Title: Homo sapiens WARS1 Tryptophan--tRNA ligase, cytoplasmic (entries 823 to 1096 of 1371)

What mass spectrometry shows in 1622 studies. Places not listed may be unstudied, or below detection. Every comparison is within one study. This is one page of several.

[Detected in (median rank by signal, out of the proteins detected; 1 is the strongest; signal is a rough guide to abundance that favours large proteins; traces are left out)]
frontal lobe: no. 1200 of 3000 (1 study)
intestine: no. 1100 of 2400 (2 studies, 640 to 1500)
middle temporal gyrus: no. 1300 of 3200 (1 study)
exocrine pancreas parenchyma: no. 1100 of 2500 (1 study)
LS1034 cells: no. 2000 of 7900 (1 study)
drain fluid: no. 850 of 1500 (1 study)
Huh7 cells (Homo sapiens with MERS coronavirus): no. 1800 of 6900 (1 study)
anterior lens capsule: no. 1600 of 5500 (1 study)
ES-2 cells: no. 1600 of 4800 (1 study)
trigeminal ganglion: no. 1100 of 2300 (1 study)
sensorimotor cortex: no. 1300 of 3200 (1 study)
meninges: no. 1200 of 2800 (2 studies, 760 to 1600)
duodenum: no. 800 of 1200 (1 study)
PEO1 cells: no. 1900 of 6300 (1 study)
fibroblasts (Homo sapiens with Human betaherpesvirus 5): no. 2000 of 6900 (1 study)
amniotic fluid: no. 980 of 1700 (2 studies, 970 to 1000)
gastric tumor tissue: no. 920 of 1500 (1 study)
transplanted colon organoids: no. 1600 of 4700 (1 study)
Huh-7 Lunet cells: no. 1200 of 2700 (1 study)
epidermal keratinocytes: no. 1200 of 2600 (2 studies, 630 to 1800)
iPSC-derived cardioids: no. 1600 of 4600 (1 study)
breast cell lines: no. 1200 of 2300 (1 study)
occipital artery: no. 1600 of 4200 (1 study)
OV231 cells: no. 2100 of 7200 (1 study)
epidermis: no. 1100 of 2100 (4 studies, 360 to 1400)
B cells: no. 1300 of 2900 (3 studies, 570 to 2400)
HD-MB03 cells: no. 1700 of 4300 (2 studies, 1600 to 1700)
primary hepatocytes: no. 1900 of 5400 (2 studies, 1800 to 1900)
SU-DIPGXIII cells: no. 1300 of 2600 (1 study)
cerebellar cortex: no. 980 of 1500 (1 study)
CuFi-5 cells: no. 1500 of 3700 (1 study)
Huh7 cells (Homo sapiens with SARS coronavirus): no. 2100 of 6500 (1 study)
NUGC-4 cells: no. 1300 of 2300 (1 study)
temporal cortex: no. 1900 of 4800 (2 studies, 1800 to 1900)
temporal artery: no. 1700 of 4200 (1 study)
SK-BR-3 cells: no. 2100 of 5600 (3 studies, 1400 to 3800)
craniopharyngioma: no. 1700 of 3600 (1 study)
pancreatic stroma: no. 1200 of 2000 (1 study)
colorectal adenoma: no. 2000 of 5200 (2 studies, 1600 to 2400)
diffuse intrinsic pontine glioma cells: no. 1700 of 3300 (1 study)
skull: no. 1900 of 4200 (2 studies, 1800 to 2000)
SCC-25 cells: no. 1700 of 3300 (1 study)
1411H cells: no. 1400 of 2100 (1 study)
cortical plate: no. 1600 of 2600 (1 study)
hepatocyte spheroids: no. 1700 of 3200 (3 studies, 1100 to 2100)
dental plaque (microbial community with Homo sapiens): no. 1600 of 2500 (1 study)
HSC-6 cells: no. 1900 of 3200 (1 study)
parietal cortex: no. 2100 of 3700 (1 study)
pheochromocytoma cells: no. 2100 of 3600 (1 study)
hepatocytes: no. 2100 of 3700 (4 studies, 1400 to 2700)
hCMEC/D3 cells: no. 2800 of 5500 (2 studies, 2300 to 3300)
NCI-H23 cells: no. 2800 of 5400 (2 studies, 1100 to 4500)
D283 Med cells: no. 4200 of 9600 (1 study)
intracellular in epithelial cells (Pseudomonas aeruginosa with Homo sapiens): no. 2800 of 4200 (1 study)
N/TERT-1 keratinocytes: no. 3700 of 6900 (1 study)

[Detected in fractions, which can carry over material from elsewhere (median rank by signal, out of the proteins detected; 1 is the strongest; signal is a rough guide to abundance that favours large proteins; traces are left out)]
MIA PaCa-2 cells, soluble fraction: no. 28 of 2000 (1 study)
MT-2 cells, culture medium (Homo sapiens with human T-lymphotropic virus 1): no. 46 of 830 (1 study)
MEG-01 cells, secretome: no. 79 of 2300 (1 study)
monocyte-derived macrophages, culture medium: no. 51 of 930 (1 study)
fibroblasts, cytosol (Homo sapiens with Murine respirovirus): no. 140 of 5900 (1 study)
iPSC-derived motor neurons, synaptosomes: no. 110 of 3300 (1 study)
naive pluripotent stem cells, chromatin: no. 190 of 5600 (1 study)
appendix, lysosome-enriched fraction: no. 130 of 2100 (1 study)
K562 cells, NP-40-soluble fraction: no. 200 of 5400 (1 study)
lung, soluble fraction: no. 140 of 2300 (1 study)
fibroblasts, cytosol: no. 230 of 6100 (1 study)
K562 cells, lysosomal insoluble fraction: no. 180 of 3600 (1 study)
cancer-associated fibroblasts, culture medium: no. 220 of 4100 (1 study)
SiHa cells, cytoplasm: no. 160 of 2200 (1 study)
primary NK cells, extracellular vesicles: no. 150 of 1700 (1 study)
HT-1197 cells, amyloid fraction: no. 140 of 1500 (1 study)
iPSC-derived astrocytes, culture medium: no. 200 of 3100 (1 study)
glioblastoma cells, culture medium: no. 180 of 2300 (1 study)
LN-18 cells, culture medium: no. 86 of 510 (1 study)
CD4+ T cells, extracellular vesicles: no. 130 of 1000 (1 study)
bronchoalveolar lavage fluid, depleted of abundant proteins: no. 160 of 1700 (1 study)
HNSCC cell lines, culture medium: no. 230 of 3000 (1 study)
trophectoderm stem cells, extracellular vesicles: no. 200 of 2300 (1 study)
iPSC-derived cortical neurons, insoluble fraction: no. 240 of 3200 (1 study)
LN-308 cells, culture medium: no. 140 of 1100 (1 study)
H1975 cells, culture medium: no. 150 of 1200 (1 study)
MIA PaCa-2 cells, culture medium: no. 220 of 2500 (3 studies, 110 to 230)
HEK293 cells, cytosol: no. 260 of 3500 (1 study)
foreskin fibroblasts, cytoplasm: no. 360 of 5900 (1 study)
HUVEC, culture medium: no. 260 of 3100 (1 study)
pancreatic cancer cell lines, cell surface: no. 280 of 3600 (1 study)
pancreatic cancer cell lines, culture medium: no. 260 of 2900 (2 studies, 220 to 300)
prostate cancer cells, culture medium: no. 290 of 3600 (2 studies, 180 to 410)
RT4 cells, amyloid fraction: no. 180 of 1300 (1 study)
lung microvascular endothelial cells, culture medium: no. 86 of 300 (1 study)
SUIT-2 cells, culture medium: no. 220 of 1900 (1 study)
HPDE cells, culture medium: no. 230 of 2000 (1 study)
lung cancer cell lines, culture medium: no. 340 of 4100 (1 study)
virions (Human betaherpesvirus 5 with Homo sapiens): no. 280 of 2800 (1 study)
MIA PaCa-2 cells, membranes: no. 260 of 2300 (1 study)
RKO cells, culture medium: no. 260 of 2200 (1 study)
KM12L4a cells, culture medium: no. 290 of 2700 (1 study)
colorectal cancer cell lines, culture medium: no. 350 of 4100 (1 study)
myotubes, culture medium: no. 280 of 2500 (1 study)
regulatory T cells, extracellular vesicles: no. 170 of 840 (1 study)
engineered vascular tissue, soluble extract: no. 530 of 8100 (1 study)
H2228 cells, culture medium: no. 220 of 1300 (1 study)
HBEC34-KT cells, culture medium: no. 430 of 5000 (1 study)
stomach, ultrafiltrate below 10 kDa: no. 260 of 1700 (1 study)
placenta, culture medium: no. 140 of 490 (1 study)
HT-29 cells, culture medium: no. 290 of 2200 (1 study)
DiFi cells, extracellular nanoparticles: no. 230 of 1300 (1 study)
neutrophils, cytosol: no. 250 of 1500 (1 study)
MDA-MB-231 cells, culture medium: no. 340 of 2800 (2 studies, 250 to 430)
SW480 cells, culture medium: no. 400 of 3700 (2 studies, 360 to 430)
MDA-MB-231 cells, cytosol: no. 430 of 4200 (1 study)
HPDE H6c7 cells, culture medium: no. 150 of 510 (1 study)
H522 cells, culture medium: no. 250 of 1300 (1 study)
MOLM-14 cells, extracellular vesicles: no. 370 of 2800 (1 study)
C91/PL cells, virions (Homo sapiens with Human T-lymphotropic virus 1): no. 320 of 2100 (1 study)
iPSC-derived astrocytes, extracellular vesicles: no. 430 of 3600 (1 study)
adipose-derived mesenchymal stromal cells, culture medium: no. 440 of 3700 (2 studies, 230 to 650)
K562 cells, lysosomes: no. 440 of 3700 (1 study)
HaCaT cells, culture medium: no. 250 of 1100 (1 study)
HEK293 cells, soluble fraction: no. 490 of 4300 (1 study)
BxPC-3 cells, culture medium: no. 380 of 2600 (1 study)
spinal cord, synaptoneurosomes: no. 570 of 5500 (1 study)
COLO 205 cells, culture medium: no. 360 of 2200 (1 study)
Jurkat cells, extracellular vesicles: no. 520 of 4600 (1 study)
metastatic melanoma tissue, extracellular vesicles: no. 600 of 6000 (1 study)
HCT116 cells, culture medium: no. 390 of 2400 (2 studies, 350 to 430)
hippocampus, lysis buffer extract: no. 520 of 4300 (1 study)
pancreatic stellate cells, culture medium: no. 370 of 2100 (1 study)
MOLM-13 cells, mitochondria: no. 380 of 2100 (1 study)
bronchial epithelial cells, mucus: no. 540 of 4000 (1 study)
THP-1 macrophages, culture medium: no. 300 of 1200 (1 study)
mesenchymal stromal cells, extracellular vesicles: no. 410 of 2200 (1 study)
LS1034 cells, culture medium: no. 670 of 5700 (1 study)
SW480 cells, extracellular vesicles: no. 360 of 1600 (2 studies, 270 to 450)
colorectal cancer organoids, culture medium: no. 540 of 3700 (1 study)
HT-29 cells, extracellular vesicles: no. 430 of 2300 (1 study)
stem cells from human exfoliated deciduous teeth, culture medium: no. 420 of 2100 (1 study)
AMO-1 cells, cell surface: no. 530 of 3400 (1 study)
brain, total lysate: no. 300 of 1100 (1 study)
brain microvascular endothelial cells, extracellular vesicles: no. 360 of 1500 (1 study)
fibroblasts, culture medium: no. 340 of 1300 (1 study)
HCT116 cells, cytoplasm: no. 510 of 3000 (2 studies, 400 to 620)
U937 cells, culture medium: no. 430 of 2100 (1 study)
breast cancer cell lines, culture medium: no. 360 of 1500 (1 study)
blood, depleted of abundant proteins: no. 310 of 1100 (1 study)
pancreatic cancer cell lines, nucleus: no. 510 of 2800 (1 study)
KU812 cells, RNA-binding proteome: no. 360 of 1400 (1 study)
PANC-1 cells, culture medium: no. 460 of 2200 (2 studies, 430 to 490)
seminal plasma, extracellular vesicles: no. 460 of 2200 (1 study)
iPSC-derived astrocytes, extracellular vesicles (Homo sapiens with JC polyomavirus): no. 590 of 3600 (1 study)
induced pluripotent stem cells, culture medium: no. 400 of 1600 (1 study)
ascites, extracellular vesicles: no. 540 of 2900 (1 study)
AGS cells, extracellular vesicles: no. 380 of 1400 (1 study)
HEK293T cells, FUS droplets: no. 490 of 2400 (1 study)
MDA-MB-468 cells, culture medium: no. 500 of 2400 (1 study)
K562 cells, extracellular vesicles: no. 420 of 1700 (2 studies, 350 to 500)
HEK293F cells, cytosol: no. 550 of 2900 (1 study)
3D bone model, culture medium: no. 490 of 2300 (1 study)
LoVo cells, culture medium: no. 480 of 2100 (1 study)
bone marrow mesenchymal stromal cells, culture medium: no. 470 of 1900 (1 study)
PLB-985 cells, extracellular vesicles (Homo sapiens with Aspergillus fumigatus): no. 420 of 1500 (1 study)
DOK cells, migrasomes: no. 520 of 2300 (1 study)
IMR-90 cells, soluble fraction: no. 910 of 7100 (1 study)
white matter, extracellular vesicles: no. 640 of 3500 (1 study)
PLB-985 cells, extracellular vesicles: no. 420 of 1400 (1 study)
HEK293F cells, cytoplasm: no. 840 of 5700 (1 study)
keratinocytes, culture medium: no. 450 of 1600 (1 study)
nasal epithelial cells, mucus: no. 720 of 4000 (1 study)
HS-5 cells, culture medium: no. 500 of 1900 (1 study)
MDA-MB-231 cells, sheddome supernatant: no. 520 of 2100 (1 study)
JEG-3 cells, extracellular vesicles (Homo sapiens with Zika virus): no. 470 of 1600 (1 study)
plasma cells, cell surface: no. 690 of 3500 (1 study)
BEAS-2B cells, cytoplasm: no. 730 of 3800 (1 study)
fetal cortex cerebroids, cellular CHAPS-soluble fraction: no. 620 of 2700 (1 study)
SH-SY5Y cells, mitochondria: no. 650 of 3000 (1 study)
16HBE14o- cells, microvesicles: no. 740 of 3800 (1 study)
pancreatic ductal adenocarcinoma cells, secretome: no. 670 of 3100 (1 study)
dental pulp stem cells, culture medium: no. 580 of 2300 (1 study)
C-33 A cells, cytoplasm: no. 580 of 2300 (1 study)
MDA-MB-231 cells, extracellular vesicles: no. 560 of 2100 (1 study)
hippocampus, RIPA buffer extract: no. 790 of 4200 (1 study)
MCF-7 cells, extracellular vesicles: no. 600 of 2300 (2 studies, 420 to 770)
THP-1 cells, culture medium: no. 560 of 2000 (1 study)
Caco-2 cells, culture medium: no. 590 of 2200 (1 study)
HIPEC cells, extracellular vesicles (Homo sapiens with Human betaherpesvirus 5): no. 620 of 2300 (1 study)
IMR-90 cells, insoluble fraction: no. 1100 of 7300 (1 study)
HEK293 cells, culture medium: no. 690 of 2500 (1 study)
16HBE14o- cells, microvesicles (Homo sapiens with Mycobacteroides abscessus): no. 930 of 4500 (1 study)
cerebral cortex, synaptoneurosomes: no. 1000 of 5400 (1 study)
NCCIT cells, membranes: no. 860 of 3400 (1 study)
SU-DHL-5 cells, chromatin: no. 900 of 3400 (1 study)
HCT116 cells, nucleus: no. 1000 of 4100 (2 studies, 910 to 1100)
angular gyrus, Sarkosyl-soluble fraction: no. 1000 of 4000 (1 study)
HEK293T cells, microsomes: no. 1300 of 6400 (1 study)
retina, lysis buffer extract: no. 1100 of 4400 (1 study)
LAPC-4 cells, extracellular vesicles: no. 1300 of 5600 (1 study)
vascular smooth muscle cells, extracellular vesicles: no. 1100 of 3900 (1 study)
LNCaP cells, extracellular vesicles: no. 1100 of 3800 (1 study)
HEK293 cells, nucleoplasm: no. 1100 of 4000 (1 study)
brain white matter, myelin: no. 1200 of 4600 (1 study)
NBL-S cells, plasma membrane: no. 1300 of 4800 (1 study)
cerebral cortex, microvessels: no. 1500 of 6100 (1 study)
neuroblastoma xenograft, plasma membrane: no. 1300 of 4400 (1 study)
NGP cells, plasma membrane: no. 1500 of 5500 (1 study)
retina, RIPA buffer extract: no. 1400 of 4600 (1 study)
angular gyrus, sarkosyl-insoluble fraction: no. 2000 of 7500 (1 study)
engineered vascular tissue, ECM-enriched extract (guanidine): no. 2200 of 7800 (1 study)

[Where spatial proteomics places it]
cytosol: U2OS cells, HFFF2 cells, HEK293 cells, SGBS adipocytes, SGBS preadipocytes, THP-1 cells, HaCaT cells, iPSC-CMs, CFBE41o- cells, A549 cells
cytoplasm: MRC-5 cells, fibroblasts, liver, HCT116 cells

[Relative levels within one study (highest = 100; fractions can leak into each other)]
skin cancer cell lines 100, thyroid cancer cells 80, pleura cancer cell lines 75, haematopoietic and lymphoid cancer cell lines 74, down to biliary tract cancer cell lines 21
HBMEC/ciB cells plasma membrane 100, HBMEC/ciB cells crude membranes 84, hCMEC/D3 cells plasma membrane 29, hCMEC/D3 cells crude membranes 26
HCC1937 cells 100, BT-549 cells 54, HCC70 cells 47, MCF7 cells 43, down to SK-BR-3 cells 29
HCC1937 cells 100, MDA-MB-231 cells 76, BT-549 cells 63, SUM185PE cells 56, down to HCC1599 cells 30
liver sinusoidal endothelial cells 100, hepatic stellate cells 60, Kupffer cells 47, hepatocytes 1
foreskin fibroblasts 100, induced pluripotent stem cells 52, embryoid bodies 46
RKO cells 100, induced pluripotent stem cells 64, HT-29 cells 51
EBV B lymphoblastoid cells cell surface 100, BV-173 cells cell surface 41, TOM-1 cells cell surface 39, SUP-B15 cells cell surface 37, down to REH cells cell surface 9
SET-2 cells 100, MV4-11 cells 52, UT-7 cells 37, MM1 cells 36, down to SKM-1 cells 9
SK-MEL-3 cells 100, A375 cells 31, RPMI-7951 cells 16, SH-4 cells 16, down to SK-MEL-1 cells 3
CCRF-SB cells 100, COG-LL-356h cells 89, TALL-104 cells 87, LC4-1 cells 80, down to RPMI-8402 cells 21
COR-L24 cells 100, TT cells 48, KYSE-270 cells 42, SU.86.86 cells 29
Hs 766T cells 100, MIA PaCa-2 cells 69, AsPC-1 cells 48, PL45 cells 19
2102Ep cells 100, foreskin fibroblasts 50, embryonic stem cells 32
lung alveoli 100, mature scar 18, fibroblastic foci 14
fractions of trophectoderm stem cells: extracellular vesicles 100, whole 84, nanovesicles 1
CAL-33 cells 100, SK-N-AS cells 50, HEK293T cells 43, Jurkat cells 39
stromal vascular fraction 100, white adipose tissue 65, adipocytes 32
PLC/PRF/5 cells 100, SNU-182 cells 90, HepG2 cells 78, SNU-387 cells 42, down to HuH-1 cells 32
K562 cells 100, LPS141 cells 61, SK-MEL-2 cells 40, NCI-H2030 cells 33, down to Jurkat cells 19
U266 cells extracellular vesicles 100, H929 cells extracellular vesicles 13, MM.1S cells extracellular vesicles 2
MIA PaCa-2 cells 100, SW1990 cells 94, HPAC cells 30, PANC-1 cells 22, down to Panc 10.05 cells 14
PLC/PRF/5 cells 100, SNU-182 cells 89, HepG2 cells 78, SNU-387 cells 42, down to PH5CH-LTm cells 27
NCI-H1975 cells culture medium 100, NCI-H1437 cells culture medium 52, NCI-H23 cells culture medium 28
GIN28 cells membranes 100, astrocytes membranes 58, GIN8 cells membranes 52, GIN31 cells membranes 27
pancreatic stellate cells 100, PANC-1 and stellate cell co-culture 45, PANC-1 cells 39
A2780 cells 100, CaOV3 cells 95, OVSAHO cells 33, IGROV1 cells 28, down to JHOC-5 cells 7
fractions of neural stem cells: cytosol 100, whole 87, nucleus 30
BT-549 cells 100, MDA-MB-231 cells 47, MCF10A cells 43
distal colon 100, proximal colon 79, terminal ileum 45
fractions of HEK293T cells: whole 100, microsomes 66, REEP5-positive ER membrane vesicles 30
fractions of HEK293T cells: whole 100, microsomes 64, SEC61b-positive ER membrane vesicles 36

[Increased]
tunicamycin vs untreated, in parental cells [human A375 melanoma cells]: 2.7× (n=3, technical repeats)
actinomycin D + nutlin-3a vs untreated [human A549 lung carcinoma cells (lysate)]: 2.5× (n=3)
PR8 wild-type influenza A virus infection vs mock [human A549 cells]: 2.6× (n=6)
NS1 G184R vs NS1 G184 virus (dsRNA-binding mutant, F103/M106 background) [human A549 cells]: 2× (n=6)
IFNα (500 U/ml, 16 h) vs no IFNα, in V5-EGFP expressing cells [human A549 cells expressing doxycycline-induced V5-tagged proteins]: 1.7× (n=3)
influenza A virus infection (18 h) vs mock [human A549 cells]: 2.8× (n=3)
IFN-beta deltaS13 10x vs mock [human A549 lung epithelial cells carrying an ISG15-promoter Renilla reporter (AIR cells)]: 3.7× (n=3)
nsp15 H235A EndoU mutant vs wild-type SARS-CoV-2 (48 h) [human stem cell-derived lung alveolar type II epithelial cells]: 2.7× (n=3)
nsp15 H235A EndoU mutant vs wild-type SARS-CoV-2 (72 h) [human stem cell-derived lung alveolar type II epithelial cells]: 7.6× (n=3)
nsp15 K290A EndoU mutant vs wild-type SARS-CoV-2 (72 h) [human stem cell-derived lung alveolar type II epithelial cells]: 7.8× (n=3)
interferon gamma vs untreated [cultured human aortic endothelial cells]: 12× (n=2)
LPS (24 h) vs untreated [differentiated polarized monolayers of human ARPE-19 cells]: 1.5× (n=3)
Crohn's disease affected area vs control [ascending colon biopsies from pediatric patients]: 4.1× (n=32)
ulcerative colitis affected area vs control [ascending colon biopsies from pediatric patients]: 2.9× (n=30)
Crohn's disease affected area vs non-affected area [ascending colon biopsies from pediatric patients]: 2.3× (n=32)
ulcerative colitis affected area vs non-affected area [ascending colon biopsies from pediatric patients]: 1.9× (n=9)
interferon-gamma vs untreated [immortalized fetal human astrocytes (SV40)]: 7.9× (n=3)
EBV infection (2 days) vs uninfected [primary B cells isolated from human peripheral blood and cultured]: 2.8× (n=3)
EBV infection (4 days) vs uninfected [primary B cells isolated from human peripheral blood and cultured]: 2.5× (n=3)
EBV infection (7 days) vs uninfected [primary B cells isolated from human peripheral blood and cultured]: 2.2× (n=3)
EBV infection (14 days) vs uninfected [primary B cells isolated from human peripheral blood and cultured]: 2.6× (n=3)
EBV infection (28 days) vs uninfected [primary B cells isolated from human peripheral blood and cultured]: 2.4× (n=3)
MitoQ vs untreated [human BE(2)-C MYCN-amplified neuroblastoma cells]: 2× (n=3)
interferon gamma vs untreated [human blood outgrowth endothelial cells grown in culture]: 4.2× (n=3)
COVID-19 patients vs healthy controls [high-abundance-protein-depleted serum from adult humans]: 1.5× (n=7)
IFN-gamma vs untreated [concentrated conditioned medium of human bone marrow-derived multipotent stromal cells cultured in serum-free medium]: 1.5× (n=4)
CHIR99021 plus IFN-gamma vs untreated [concentrated conditioned medium of human bone marrow-derived multipotent stromal cells cultured in serum-free medium]: 2× (n=4)
interferon gamma vs untreated [cultured human brain endothelial cells]: 15× (n=3)
KIF3A knockdown vs control siRNA [human BT-12 atypical teratoid/rhabdoid tumor cells]: 1.5× (n=4)
BT-549 triple-negative breast cancer cells vs non-tumorigenic MCF-10A cells [human BT-549 breast cancer cells vs human MCF-10A breast epithelial cells]: 2.4× (n=9)
RS-35d (20 µM, 24 h) vs DMSO vehicle [human BxPC-3 pancreatic ductal adenocarcinoma cells]: 4.7× (n=3)
TNFa-mix vs untreated [human Caco-2 cells]: 43× (n=6)
SARS-CoV-2 infection (24 h) vs mock [human Calu-3 cells]: 1.9× (n=3)